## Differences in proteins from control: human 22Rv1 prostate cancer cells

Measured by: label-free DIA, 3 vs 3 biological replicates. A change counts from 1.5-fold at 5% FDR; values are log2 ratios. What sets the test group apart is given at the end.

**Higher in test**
symbol	accession	protein	log2 fold change	same direction in
HMOX1	P09601	Heme oxygenase 1	+2.0	3/3
PDSS1	Q5T2R2	All trans-polyprenyl-diphosphate synthase PDSS1	+1.2	3/3
MAFF	Q9ULX9	Transcription factor MafF	+0.9	3/3
OCIAD2	Q56VL3	OCIA domain-containing protein 2	+0.9	3/3
HIGD2A	Q9BW72	HIG1 domain family member 2A, mitochondrial	+0.9	3/3
SOD2	P04179	Superoxide dismutase [Mn], mitochondrial	+0.9	3/3
GNA13	Q14344	Guanine nucleotide-binding protein subunit alpha-13	+0.9	3/3
H2AC11/H2AC7/H2AC20/…	P0C0S8	Histone H2A type 1	+0.8	3/3
DPM3	Q9P2X0	Dolichol-phosphate mannosyltransferase subunit 3	+0.8	3/3
APOE	P02649	Apolipoprotein E	+0.8	3/3
ATP5MK	Q96IX5	ATP synthase F(0) complex subunit k, mitochondrial	+0.7	3/3
ERGIC1	Q969X5	Endoplasmic reticulum-Golgi intermediate compartment protein 1	+0.7	3/3
RHOC/RHOA	P08134	Rho-related GTP-binding protein RhoC	+0.7	3/3
PRPF40A	O75400	Pre-mRNA-processing factor 40 homolog A	+0.7	3/3
PRDX3	P30048	Thioredoxin-dependent peroxide reductase, mitochondrial	+0.7	3/3
DHCR7	Q9UBM7	7-dehydrocholesterol reductase	+0.7	3/3
CALR	P27797	Calreticulin	+0.7	3/3
NPC2	P61916	NPC intracellular cholesterol transporter 2	+0.7	3/3
RBM25	P49756	RNA-binding protein 25	+0.7	3/3
FAM162A	Q96A26	Protein FAM162A	+0.7	3/3
MECR	Q9BV79	Enoyl-[acyl-carrier-protein] reductase, mitochondrial	+0.7	3/3
GSTK1	Q9Y2Q3	Glutathione S-transferase kappa 1	+0.7	3/3
H2AC4/H2AC11/H2AC7/…	P04908	Histone H2A type 1-B/E	+0.7	3/3
BCAT2	O15382	Branched-chain-amino-acid aminotransferase, mitochondrial	+0.7	3/3
SEC61A1	P61619	Protein transport protein Sec61 subunit alpha isoform 1	+0.7	3/3
BCAP31	P51572	B-cell receptor-associated protein 31	+0.7	3/3
TMEM230	Q96A57	Transmembrane protein 230	+0.7	3/3
ATP5MF	P56134	ATP synthase F(0) complex subunit f, mitochondrial	+0.7	3/3
POGLUT3	Q7Z4H8	Protein O-glucosyltransferase 3	+0.7	3/3
MTIF3	Q9H2K0	Translation initiation factor IF-3, mitochondrial	+0.7	3/3
ATP5MG	O75964	ATP synthase F(0) complex subunit g, mitochondrial	+0.7	3/3
MANF	P55145	Mesencephalic astrocyte-derived neurotrophic factor	+0.6	3/3
C1QBP	Q07021	Complement component 1 Q subcomponent-binding protein, mitochondrial	+0.6	3/3
COX7A2	P14406	Cytochrome c oxidase subunit 7A2, mitochondrial	+0.6	3/3
HTRA2	O43464	Serine protease HTRA2, mitochondrial	+0.6	3/3
NDUFB9	Q9Y6M9	NADH dehydrogenase [ubiquinone] 1 beta subcomplex subunit 9	+0.6	3/3
TFAM	Q00059	Transcription factor A, mitochondrial	+0.6	3/3
UBE2G2	P60604	Ubiquitin-conjugating enzyme E2 G2	+0.6	3/3
ATP5IF1	Q9UII2	ATPase inhibitor, mitochondrial	+0.6	3/3
TOMM70	O94826	Mitochondrial import receptor subunit TOM70	+0.6	3/3
NDUFA6	P56556	NADH dehydrogenase [ubiquinone] 1 alpha subcomplex subunit 6	+0.6	3/3
SLC25A4/SLC25A6	P12235	ADP/ATP translocase 1	+0.6	3/3
PPIB	P23284	Peptidyl-prolyl cis-trans isomerase B	+0.6	3/3
SSR1	P43307	Translocon-associated protein subunit alpha	+0.6	3/3
VAPA	Q9P0L0	Vesicle-associated membrane protein-associated protein A	+0.6	3/3
ALDH3A2	P51648	Aldehyde dehydrogenase family 3 member A2	+0.6	3/3

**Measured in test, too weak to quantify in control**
symbol	accession	protein	replicates detected
ATP1B3	P54709	Sodium/potassium-transporting ATPase subunit beta-3	3/3
LYRM4	Q9HD34	LYR motif-containing protein 4	3/3
STT3A	P46977	Dolichyl-diphosphooligosaccharide--protein glycosyltransferase subunit STT3A	3/3
COX7B	P24311	Cytochrome c oxidase subunit 7B, mitochondrial	3/3
CLPTM1L	Q96KA5	Lipid scramblase CLPTM1L	3/3
SUPT4H1	P63272	Transcription elongation factor SPT4	3/3
JUN	P05412	Transcription factor Jun	3/3

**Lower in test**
symbol	protein id	description	log2 fold change	same direction in
SCYL2	Q6P3W7	SCY1-like protein 2	-1.8	2/2
ADI1	Q9BV57	Acireductone dioxygenase	-1.7	2/2
DDR1	Q08345	Epithelial discoidin domain-containing receptor 1	-1.6	2/2
BABAM1	Q9NWV8	BRISC and BRCA1-A complex member 1	-1.4	3/3
PARG	Q86W56	Poly(ADP-ribose) glycohydrolase	-1.3	2/2
BOD1L1	Q8NFC6	Biorientation of chromosomes in cell division protein 1-like 1	-1.3	3/3
ZC3HC1	Q86WB0	Zinc finger C3HC-type protein 1	-1.1	3/3
CREB3L4	Q8TEY5	Cyclic AMP-responsive element-binding protein 3-like protein 4	-1.1	3/3
KIF11	P52732	Kinesin-like protein KIF11	-1.0	3/3
RPS6KB2	Q9UBS0	Ribosomal protein S6 kinase beta-2	-1.0	2/2
FADS1	O60427	Acyl-CoA (8-3)-desaturase	-1.0	3/3
PIR	O00625	Pirin	-0.9	2/2
KIF21A	Q7Z4S6	Kinesin-like protein KIF21A	-0.9	3/3
MTCL2	O94964	Microtubule cross-linking factor 2	-0.9	3/3
LIMD1	Q9UGP4	LIM domain-containing protein 1	-0.9	3/3
GRK2	P25098	Beta-adrenergic receptor kinase 1	-0.9	3/3
MARK2	Q7KZI7	Serine/threonine-protein kinase MARK2	-0.9	3/3
TP53RK	Q96S44	EKC/KEOPS complex subunit TP53RK	-0.9	3/3
PTGR2	Q8N8N7	Prostaglandin reductase 2	-0.9	3/3
AARS1	P49588	Alanine--tRNA ligase, cytoplasmic	-0.8	3/3
PKN2	Q16513	Serine/threonine-protein kinase N2	-0.8	3/3
BCOR	Q6W2J9	BCL-6 corepressor	-0.8	3/3
ARAP1	Q96P48	Arf-GAP with Rho-GAP domain, ANK repeat and PH domain-containing protein 1	-0.8	3/3
CSNK1D	P48730	Casein kinase I isoform delta	-0.8	3/3
SPDEF	O95238	SAM pointed domain-containing Ets transcription factor	-0.8	3/3
DBR1	Q9UK59	Lariat debranching enzyme	-0.8	3/3
SH3BP1	Q9Y3L3	SH3 domain-binding protein 1	-0.8	3/3
NEMF	O60524	Ribosome quality control complex subunit NEMF	-0.7	3/3
WIPF2	Q8TF74	WAS/WASL-interacting protein family member 2	-0.7	3/3
ATOX1	O00244	Copper transport protein ATOX1	-0.7	2/2
VPS26A	O75436	Vacuolar protein sorting-associated protein 26A	-0.7	3/3
SPAG5	Q96R06	Sperm-associated antigen 5	-0.7	3/3
HNRNPLL	Q8WVV9	Heterogeneous nuclear ribonucleoprotein L-like	-0.7	3/3
DOHH	Q9BU89	Deoxyhypusine hydroxylase	-0.7	3/3
MPLKIP	Q8TAP9	M-phase-specific PLK1-interacting protein	-0.7	3/3
PPFIBP1	Q86W92	Liprin-beta-1	-0.7	3/3
TARS1	P26639	Threonine--tRNA ligase 1, cytoplasmic	-0.7	3/3
GPATCH2	Q9NW75	G patch domain-containing protein 2	-0.7	3/3
STX18	Q9P2W9	Syntaxin-18	-0.7	3/3
C11orf68	Q9H3H3	UPF0696 protein C11orf68	-0.7	3/3
ELF2	Q15723	ETS-related transcription factor Elf-2	-0.7	3/3
ARID1A	O14497	AT-rich interactive domain-containing protein 1A	-0.7	2/2
GSK3B	P49841	Glycogen synthase kinase-3 beta	-0.7	3/3
MTOR	P42345	Serine/threonine-protein kinase mTOR	-0.7	3/3
LAGE3	Q14657	EKC/KEOPS complex subunit LAGE3	-0.6	3/3
CBS	P35520	Cystathionine beta-synthase	-0.6	3/3
INPPL1	O15357	Phosphatidylinositol 3,4,5-trisphosphate 5-phosphatase 2	-0.6	3/3
RPL32	P62910	Large ribosomal subunit protein eL32	-0.6	3/3
RANBP3	Q9H6Z4	Ran-binding protein 3	-0.6	3/3
AARSD1	Q9BTE6	Alanyl-tRNA editing protein Aarsd1	-0.6	2/2
CHMP1B	Q7LBR1	Charged multivesicular body protein 1b	-0.6	3/3
CD151	P48509	CD151 antigen	-0.6	3/3
MPZL1	O95297	Myelin protein zero-like protein 1	-0.6	3/3
AAK1	Q2M2I8	AP2-associated protein kinase 1	-0.6	3/3
DHX38	Q92620	Pre-mRNA-splicing factor ATP-dependent RNA helicase PRP16	-0.6	3/3
RUSC1	Q9BVN2	AP-4 complex accessory subunit RUSC1	-0.6	3/3
SDAD1	Q9NVU7	Protein SDA1 homolog	-0.6	3/3
EXOC4	Q96A65	Exocyst complex component 4	-0.6	3/3
CCDC9	Q9Y3X0	Coiled-coil domain-containing protein 9	-0.6	3/3
METTL13	Q8N6R0	eEF1A lysine and N-terminal methyltransferase	-0.6	3/3
NCAPD2	Q15021	Condensin complex subunit 1	-0.6	3/3
HYPK	Q9NX55	Huntingtin-interacting protein K	-0.6	3/3
DPF2	Q92785	Zinc finger protein ubi-d4	-0.6	2/2
PUM2	Q8TB72	Pumilio homolog 2	-0.6	3/3
IFT27	Q9BW83	Intraflagellar transport protein 27 homolog	-0.6	2/2
NDC80	O14777	Kinetochore protein NDC80 homolog	-0.6	3/3
GPN1	Q9HCN4	GPN-loop GTPase 1	-0.6	3/3
SLBP	Q14493	Histone RNA hairpin-binding protein	-0.6	3/3
ASPSCR1	Q9BZE9	Tether containing UBX domain for GLUT4	-0.6	3/3
SOD1	P00441	Superoxide dismutase [Cu-Zn]	-0.6	3/3

What differed: PeS-9 (4 µM, 4 h) vs DMSO vehicle. PeS-9 is an experimental cytotoxic 1,4-naphthoquinone conjugated to glucose, meant to be taken up preferentially by cancer cells through the GLUT-1 glucose transporter. Naphthoquinones redox-cycle and generate reactive oxygen species. Here 22Rv1 castration-resistant prostate cancer cells were exposed to 4 µM PeS-9 or DMSO vehicle for 4 hours before whole-cell proteomics.

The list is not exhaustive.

The largest rise is in heme oxygenase 1, and it is joined by MAFF, SOD2 and PRDX3, with JUN detected only in treated cells. Together these point to an early oxidative-stress response. Most other changes at this time point are modest.